Title: Clostridioides difficile CD630_29990 – ABC-type transport system, iron-family extracellular solute-binding protein [Q184J0]

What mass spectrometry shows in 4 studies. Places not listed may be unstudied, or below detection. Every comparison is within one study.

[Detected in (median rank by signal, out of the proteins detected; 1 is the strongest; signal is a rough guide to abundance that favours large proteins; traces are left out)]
- cultured cells (Clostridioides difficile with Agathobacter rectalis) [#710 of 1700 (1 study)]
- cultured cells [#760 of 1600 (3 studies, 680 to 980)]

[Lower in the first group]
- spores vs vegetative cells, in spores of Clostridioides difficile 630 vs vegetative cells of Clostridioides difficile 630 grown in culture: 2.2-fold (n=3)